Title: TG 19:1_18:2_18:2

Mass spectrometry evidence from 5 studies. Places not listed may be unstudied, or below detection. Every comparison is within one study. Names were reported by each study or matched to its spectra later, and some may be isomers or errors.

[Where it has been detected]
* bulb (Allium sativum): 1 study
* fruit (Fragaria x ananassa): 1 study
* bone (Homo sapiens): 1 study
* liver (Mus musculus): 1 study
* lung airways (Mus musculus): 1 study
* adipose tissue (Mus musculus): 1 study
* fruit (Solanum lycopersicum): 1 study

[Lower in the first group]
* house dust mite sensitization vs saline, filtered air, in microdissected lung airways of adult male BALB/c mice: 1.9x (n=8)